**MRD1 Multiple RNA-binding domain-containing protein 1, Candida albicans**

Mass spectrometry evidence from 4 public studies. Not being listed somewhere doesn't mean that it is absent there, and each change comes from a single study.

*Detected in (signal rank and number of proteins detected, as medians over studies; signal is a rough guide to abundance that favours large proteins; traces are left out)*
cultured cells: rank 1500 of 3600 (3 studies, 570 to 1800)
bone marrow-derived macrophages (Mus musculus with Candida albicans): rank 6000 of 9300 (1 study)

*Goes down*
Lee medium vs YNB minimal medium, in Candida albicans SC5314 cells: 2.6× (n=4)